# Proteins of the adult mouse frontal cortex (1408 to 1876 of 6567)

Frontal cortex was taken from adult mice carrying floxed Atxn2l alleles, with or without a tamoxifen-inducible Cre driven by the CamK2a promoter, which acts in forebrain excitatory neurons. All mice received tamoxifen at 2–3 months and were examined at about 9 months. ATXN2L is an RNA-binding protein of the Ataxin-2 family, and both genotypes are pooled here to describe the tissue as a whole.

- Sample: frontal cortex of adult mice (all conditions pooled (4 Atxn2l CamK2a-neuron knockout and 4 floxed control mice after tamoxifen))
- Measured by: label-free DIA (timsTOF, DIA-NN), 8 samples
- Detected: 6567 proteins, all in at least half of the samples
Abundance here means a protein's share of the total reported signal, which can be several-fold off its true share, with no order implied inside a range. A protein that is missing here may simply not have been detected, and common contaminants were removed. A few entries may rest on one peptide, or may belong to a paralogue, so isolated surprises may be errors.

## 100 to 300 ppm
Gene	Protein	Organism
AAMP		
ACAA1		
AGPAT3		
ALDH1A1		
ALDH7A1		
APBB1		
ARGLU1		
ARHGAP21		
ARHGAP35		
BCAP31		
BCKDHA		
BUB3		
CAB39		
CACNA2D3		
CACNB3		
CADM4		
CAMKK1		
CDC42EP4		
CISD2		
CLIP1		
CMPK2		
CNN3		
CNR1		
COPB2		
COX5A		
COX7C		
CSNK2A2		
CUL5		
DDAH2		
DIP2B		
DIRAS1		
DLGAP2		
DLGAP3		
DLGAP4		
DNAJA4		
DNAJB4		
DNAJC11		
DNAJC13		
DOC2A		
DPP10		
DPY30		
DST		
EHD1		
EIF2S3		
EIF3E		
EPRS1		
EXOC2		
EXOC5		
EXOG		
FAAH		
fam177a1	Family with sequence similarity 177 member A1	Cyclopterus lumpus
FRRS1L		
FXYD1		
GCAT		
GFRA2		
GNL1		
GPR158		
GPRC5B		
GPX4		
GRAMD1B		
GUCY1B1		
H2AC21		
HDLBP		
HMOX2		
HSD17B10		
ITPKA		
KIAA1217	KIAA1217	Monodon monoceros
LUC7L		
MAGI1		
MAP2K6		
MICU1		
MLF2		
MRPS34		
MTHFD1		
MYDGF		
NDUFA12		
NDUFA5		
NDUFS3		
NECAB2		
NEDD8		
NFS1		
NMT1		
NUDC		
OCIAD2		
OSCP1		
PACSIN2		
PCYT2		
PDIA6		
PFDN2		
PLCL1		
POLR2M		
PPA2		
PPP2R5A		
PREP		
PREPL		
PRKAR1B		
PRKCD		
PSMD14		
PSMD4		
PTMS		
PTPRS		
PTRH2		
RAB15		
RABGAP1		
RBM8A		
RGS6		
RNF11		
RRBP1		
RUVBL1		
SAR1A		
SEC61B		
SETD7		
SHANK1		
SHISA7		
SLC12A2		
SLC27A4		
SLC30A9		
SNRNP70		
SRGAP3		
SRI		
SRP68		
SRPRB		
SRRT		
SRSF11		
SSB		
SURF1		
SYNRG		
TIMM22		
TJP1		
TM9SF2		
TNIK		
TSPAN14		
TWF1		
TXN		
TXNDC12		
UBE2Q1		
UBE3A		
UFC1		
UFM1		
UNC13A		
USP15		
USP46		
VPS26A		
WNK1		
WNK2		
ZFR		

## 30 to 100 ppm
Gene	Description	Matched species
ABCB6		
ABCF1		
ABHD6		
ABI2		
ABL2		
ABLIM1		
ABR		
ABRAXAS2		
ACACA		
ACAN		
ACSBG1		
ACSL1		
ACTR1B		
ADCY9		
ADGRB1		
ADGRB3		
ADGRL3		
ADRM1		
AGAP2		
AGAP3		
AGO2		
AIMP2		
AK4P3		
ALDH4A1		
ANXA11		
APMAP		
APOO		
ARCN1		
ARF4		
ARF6		
ARHGAP32		
ARL1		
ARL6IP1		
ASAP2		
ATAD1		
ATCAY		
ATG3		
ATL2		
ATPAF1		
AVL9		
BABAM2		
BCAN		
BCLAF1		
BLVRA		
BOLA3		
BRAF		
BTF3		
C12orf4		
CACNA1E		
CAMK1		
CARMIL2		
CCDC25		
CDC37		
CDC5L		
CDH11		
CDK17		
CEP170		
CHD4		
CHMP2A		
CHMP2B		
CHMP3		
CIT		
CLNS1A		
CNPY2		
CNRIP1		
CNTFR		
COMMD10		
COPA		
COPB1		
COPS8		
COQ4		
COQ7		
COX17		
CPEB2		
CPNE5		
CRKL		
CSK		
CSTF2		
CTNNA1		
CTNND1		
CTTNBP2		
CUL4B		
DCAF8		
DCPS		
DCTN6		
DDI2		
DDOST		
DDX6		
DGKE		
DNAJB1		
DNAL1		
DRG2		
DYNC1I1		
DYNC1LI2		
EEF1AKMT1		
EFR3B		
EHBP1		
EHD4		
EIF3H		
EIF3L		
EIF4A2		
EIF4G1		
EIF4G2		
EIF4G3		
ELOB		
EMC1		
EML1		
EPHA4		
ERC1		
ERH		
ERLIN2		
ERMN		
ERP44		
ETFDH		
EVL		
EXOC1		
FAM120A	Family with sequence similarity 120 member A	Oreochromis niloticus
FAM131B	Family with sequence similarity 131 member B	Papio anubis
Fam136a	Protein FAM136A	Tachuris rubrigastra
FAM81A		
FERMT2		
FGFR1OP2		
FN3K		
FUNDC2		
GABBR1		
GAK		
GANAB		
GCLC		
GLG1		
GLS2		
GRHPR		
GRM2		
GRPEL1		
HCN1		
HDAC11		
HDGFL3		
HEXB		
HIBCH		
HMGCL		
HNRNPA0		
HNRNPUL1		
HUWE1		
IGSF9B		
ILDR2		
IMPDH2		
ITM2C		
JAKMIP3		
KATNAL2		
KCNJ10		
KIAA1549L	UPF0606 protein KIAA1549L homolog isoform X2	Odocoileus virginianus
KIF3A		
KPNA1		
KPNA3		
LGALS1		
LLGL1		
LPGAT1		
LRRC73		
LRRC8A		
LSM12		
LTA4H		
MACROD1		
MACROH2A2		
MAGI2		
MANF		
MAP7D1		
MAPK8IP3		
MARK3		
MCCC1		
MDP1		
ME2		
METAP2		
METTL7A		
MFF		
MFN2		
MICU3		
MPP1		
MPP3		
MTAP		
MTCH1		
MTFR1L		
MTHFD1L		
MTMR1		
MTMR2		
MTX2		
MTX3		
MYH11		
MYH14		
NADK2		
NAE1		
NANS		
NDUFS7		
NECAB1		
NEDD4		
NLGN3		
NOP56		
NOVA2		
NPC2		
NRXN1		
NT5C3A		
OSBPL8		
OTUD6B		
PABPC4		
PAFAH1B3		
PAK2		
PAK3		
PARVA		
PCCB		
PCDH10		
PCK2		
PDK3		
PENK		
PGLS		
PIK3R4		
PITPNC1		
PITPNM1		
PKP4		
PLBD2		
PLPPR4		
PLXNA1		
PLXNA2		
PLXNA4		
PLXNB1		
PMM1		
PPFIA2		
PPIF		
PPP6R3		
PRPF19		
PRPF6		
PSD		
PTK2		
PTPN23		
PTPRA		
PTPRN		
PUF60		
QKI		
RAB24		
RAB3GAP1		
RABGEF1		
RABGGTA		
RABL6		
RAC3		
RAPGEF2		
RNF123		
RNPS1		
ROMO1		
RPL13A		
RPL29		
SACM1L		
SAP18		
SCFD1		
SCP2		
SCYL2		
SEC14L2		
SEC24C		
SEC61G		
SERBP1		
SERPINB1		
SESTD1		
SF3B1		
SF3B2		
SH3BGRL2		
SLC24A2		
SLC25A13		
SLC27A1		
SLC2A1		
SLC39A6		
SLC3A2		
SLC6A1		
SLK		
SLMAP		
SMARCC2		
SMC1A		
SNRNP200	U5 small nuclear ribonucleoprotein 200 kDa helicase	Phyllostomus discolor
SNW1		
SORCS3		
SPAG9		
SPTB		
SPTBN4		
SRPK2		
SRSF2		
SSR1		
STK24		
STMN3		
STRBP		
STUM		
STXBP6		
SULT4A1		
TACC1		
TAOK1		
TARS1		
TBC1D10B		
TBCB		
TCEA1		
THOP1		
TM9SF3		
TMED9		
TMEM178B	Transmembrane protein 178B isoform X1	Lepidothrix coronata
TMX2		
TPPP3		
TPR		
TRAP1		
TRIM32		
TRNT1		
TSFM		
U2AF1		
UBA2		
UBAP2L		
UBTF		
USP9X		
VAC14		
VPS13C		
VPS26B		
VPS51		
VPS52		
VWA8		
WASL		
WDR44		
WDR48		
XPO1		
XPO7		
YTHDF2		
ZNF706		
ZRANB2		